unc-87 (Protein unc-87) in Caenorhabditis elegans

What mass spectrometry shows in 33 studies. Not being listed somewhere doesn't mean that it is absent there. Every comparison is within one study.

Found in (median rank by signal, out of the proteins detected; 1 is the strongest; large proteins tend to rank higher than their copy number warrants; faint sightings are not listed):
- whole animal — rank 87 of 4300 (5 studies, 44 to 270)
- whole organism — rank 94 of 3800 (7 studies, 39 to 430)
- whole body — rank 160 of 4900 (10 studies, middle half 100 to 240)
- L4 larva — rank 150 of 3800 (2 studies, 120 to 180)
- young adult — rank 160 of 3000 (4 studies, 38 to 630)
- dauer larva — rank 200 of 3100 (1 study)
- adult worm — rank 190 of 2100 (1 study)
- whole body (Caenorhabditis elegans with Salmonella enterica) — rank 86 of 320 (1 study)
- whole worm — rank 210 of 1400 (1 study)
- larva — rank 880 of 3300 (1 study)
- gonad — rank 1000 of 2500 (1 study)

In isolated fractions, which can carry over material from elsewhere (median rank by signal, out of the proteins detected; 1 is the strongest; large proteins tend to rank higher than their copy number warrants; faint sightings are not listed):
- larva, soluble fraction — rank 42 of 790 (1 study)
- whole animal, polysomes — rank 200 of 2900 (1 study)
- whole animal, insoluble fraction — rank 280 of 3900 (1 study)
- L4 larva, mitochondria — rank 360 of 5900 (1 study)

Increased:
- adult day 10 vs adult day 1, in single whole adult Caenorhabditis elegans worms: 1.7x (n=10)
- adult day 5 vs adult day 1, in single whole adult Caenorhabditis elegans worms: 1.8x (n=11)
- added Hsp17 vs no added chaperone, in soluble fraction of lysate from non-synchronized hsp-17 deletion Caenorhabditis elegans heated at 37 °C: 1.6x (n=4)
- daf-2(e1370) vs wild type, both at day 15 of adulthood, in whole adult C. elegans worms: 1.6x (n=4)

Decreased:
- L3 larvae (exiting dauer) vs dauer larvae, in whole daf-2(e1370) mutant Caenorhabditis elegans larvae: 8.8x (n=3)
- day 6 vs day 0, wild type, in insoluble protein aggregates from Caenorhabditis elegans: 1.6x (n=3)

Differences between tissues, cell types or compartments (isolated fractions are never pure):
- gonad vs intestine, tissue pooled from five worms, in Caenorhabditis elegans: quantified only in gonad, 5 worms (n=4)